# Schwanniomyces etchellsii proteome in seawater-based versus freshwater-based YPD medium

Schwanniomyces etchellsii is a halotolerant yeast that converts organic substrates more efficiently in seawater than in freshwater. Cells were grown in YPD made either with Mediterranean seawater (about 4% salts, mostly sodium chloride) or with freshwater, and were compared during exponential growth. Yeasts adapt to high salt by making glycerol as an osmolyte and by pumping out sodium, for example through the P-type ATPase Ena1. The genome of this species is unsequenced, so proteins were identified through homologs in related yeasts.

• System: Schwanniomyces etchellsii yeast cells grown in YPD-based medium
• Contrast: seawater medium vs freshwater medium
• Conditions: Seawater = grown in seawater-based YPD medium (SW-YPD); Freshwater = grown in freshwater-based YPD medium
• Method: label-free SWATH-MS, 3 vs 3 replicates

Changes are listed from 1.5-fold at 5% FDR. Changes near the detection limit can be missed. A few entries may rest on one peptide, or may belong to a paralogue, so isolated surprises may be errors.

Of 1367 proteins tested, 14 were higher and 20 lower in “Seawater” than in “Freshwater”.

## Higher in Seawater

| gene or accession | protein name | organism | fold | replicates agreeing | q |
| --- | --- | --- | --- | --- | --- |
| PGUG_00517 | 1,3-beta-glucanosyltransferase | Meyerozyma guilliermondii | 3.3-fold | 3/3 | 0.01 |
| DEHA2E02574g | DEHA2E02574p | Debaryomyces hansenii | 3.1-fold | 3/3 | 0.007 |
| PGUG_02728 | P-type Na(+) transporter | Meyerozyma guilliermondii | 2.4-fold | 3/3 | 0.006 |
| CPAR2_200650 | Inositol-3-phosphate synthase | Candida parapsilosis | 2.3-fold | 3/3 | 0.006 |
| DEHA2F00572g | DEHA2F00572p | Debaryomyces hansenii | 2.1-fold | 3/3 | 0.03 |
| DEHA2C09306g | Pyruvate carboxylase | Debaryomyces hansenii | 1.9-fold | 3/3 | 0.007 |
| R9XBV0 |  |  | 1.9-fold | 3/3 | 0.006 |
| CLUG_02542 | Pyruvate carboxylase | Clavispora lusitaniae | 1.6-fold | 3/3 | 0.04 |
| A0A512UN66 |  |  | 1.6-fold | 3/3 | 0.03 |
| CTRG_06147 | dihydroxy-acid dehydratase | Candida tropicalis | 1.6-fold | 3/3 | 0.02 |
| A0A510NY98 |  |  | 1.6-fold | 3/3 | 0.02 |
| CANTEDRAFT_114406 | HAD-like protein | Candida tenuis | 1.5-fold | 3/3 | 0.02 |
| A0A510P5Y1 |  |  | 1.5-fold | 3/3 | 0.03 |
| B9J08_003238 | Elongation factor Tu | Candidozyma auris | 1.5-fold | 3/3 | 0.05 |

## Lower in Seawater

| gene name | description | organism | fold | replicates agreeing | q |
| --- | --- | --- | --- | --- | --- |
| THI4 | Thiamine thiazole synthase | Candida orthopsilosis | 15-fold | 3/3 | 0.006 |
| MPUL0C08720 | Thiamine thiazole synthase | Metschnikowia aff. | 8.8-fold | 3/3 | 0.006 |
| PGUG_03985 | pyridoxal 5'-phosphate synthase (glutamine hydrolyzing) | Meyerozyma guilliermondii | 3.2-fold | 3/3 | 0.006 |
| Piso0_000914 | Guanylate kinase | Pichia sorbitophila | 2.3-fold | 3/3 | 0.006 |
| CTRG_06049 | Adenosylhomocysteinase | Candida tropicalis | 2-fold | 3/3 | 0.05 |
| NDAI0H03650 | 60S ribosomal protein L44 | Naumovozyma dairenensis | 2-fold | 3/3 | 0.008 |
| Ecym_1505 | Serine hydroxymethyltransferase | Eremothecium cymbalariae | 1.9-fold | 3/3 | 0.02 |
| DNM1 | dynamin GTPase | Sugiyamaella lignohabitans | 1.8-fold | 3/3 | 0.006 |
| MET6 | 5-methyltetrahydropteroyltriglutamate--homocysteine S-methyltransferase | Kluyveromyces marxianus | 1.7-fold | 3/3 | 0.05 |
| PICST_31162 | Homocysteine/cysteine synthase | Scheffersomyces stipitis | 1.7-fold | 3/3 | 0.02 |
| PSEUBRA_SCAF2g02744 | Succinate--CoA ligase [ADP-forming] subunit alpha, mitochondrial | Kalmanozyma brasiliensis | 1.6-fold | 3/3 | 0.03 |
| CTRG_03178 | Glycine cleavage system P protein | Candida tropicalis | 1.6-fold | 3/3 | 0.02 |
| PGUG_02026 | ADP-ribosylation factor 6 | Meyerozyma guilliermondii | 1.6-fold | 3/3 | 0.04 |
| HPODL_04582 | phosphopyruvate hydratase | Ogataea parapolymorpha | 1.6-fold | 3/3 | 0.02 |
| DEHA2E11594g | DEHA2E11594p | Debaryomyces hansenii | 1.6-fold | 3/3 | 0.03 |
| YALI0_E12683g | 5-methyltetrahydropteroyltriglutamate--homocysteine S-methyltransferase | Yarrowia lipolytica | 1.6-fold | 3/3 | 0.05 |
| BN1211_2452 | Glutathione peroxidase | Cyberlindnera jadinii | 1.5-fold | 3/3 | 0.03 |
| CANTEDRAFT_126750 | 5-methyltetrahydropteroyltriglutamate--homocysteine S-methyltransferase | Candida tenuis | 1.5-fold | 3/3 | 0.03 |
| LELG_02281 | enoyl-[acyl-carrier-protein] reductase | Lodderomyces elongisporus | 1.5-fold | 3/3 | 0.03 |
| CANTEDRAFT_116105 | Phosphoglycerate mutase | Candida tenuis | 1.5-fold | 3/3 | 0.02 |

Higher in seawater are a P-type sodium transporter (an Ena1 homolog), inositol-3-phosphate synthase, which makes the inositol needed for phosphatidylinositol, and pyruvate carboxylase. The largest decreases are in two thiamine thiazole synthase entries, which fall 15.5-fold and 8.8-fold. A pyridoxal 5'-phosphate synthase and several methionine synthase (MET6-type) entries also decrease, pointing to lower vitamin and one-carbon/methionine biosynthesis in seawater-grown cells.